## RNA helicase (EGM_13439), Macaca fascicularis

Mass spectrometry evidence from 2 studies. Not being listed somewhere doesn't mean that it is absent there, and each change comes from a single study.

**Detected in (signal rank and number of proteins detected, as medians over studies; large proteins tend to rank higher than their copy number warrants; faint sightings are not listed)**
• liver  rank 900 of 4300 (1 study)
• cerebral cortex  rank 1300 of 5300 (1 study)
• spinal cord  rank 1900 of 5200 (1 study)